Chpf2 Hexosyltransferase, Rattus norvegicus

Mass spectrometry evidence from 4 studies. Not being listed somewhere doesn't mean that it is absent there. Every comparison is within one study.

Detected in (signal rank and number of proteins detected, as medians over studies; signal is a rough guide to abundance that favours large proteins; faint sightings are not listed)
  bone marrow mesenchymal stromal cells [no. 3100 of 7300 (1 study)]
  INS-1E cells [no. 4700 of 10000 (1 study)]

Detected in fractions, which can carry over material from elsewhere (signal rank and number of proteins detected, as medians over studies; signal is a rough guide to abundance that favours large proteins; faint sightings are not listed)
  L6 myoblasts, membranes [no. 430 of 6200 (1 study)]
  INS-1E cells, nucleus [no. 2800 of 9300 (1 study)]

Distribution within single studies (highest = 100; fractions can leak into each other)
  fractions of INS-1E cells: nucleus 100, membranes 81, whole 38

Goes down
  thapsigargin 200 nM (16 h) vs untreated, in rat INS-1E insulinoma cells: 1.5x (n=2)
  3 days of differentiation vs undifferentiated myoblasts, in membrane-enriched fraction of rat L6 myoblast cell line differentiated into myotubes: 2x (n=3)
  7-day myotubes vs undifferentiated myoblasts, in membrane-enriched fraction of rat L6 myoblast cell line differentiated into myotubes: 3.5x (n=3)

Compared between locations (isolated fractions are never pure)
  membrane fraction vs total lysate, in Rattus norvegicus INS-1E cells: 1.7x higher (n=3)
  nucleus vs total lysate, in Rattus norvegicus INS-1E cells: 2.3x higher (n=3)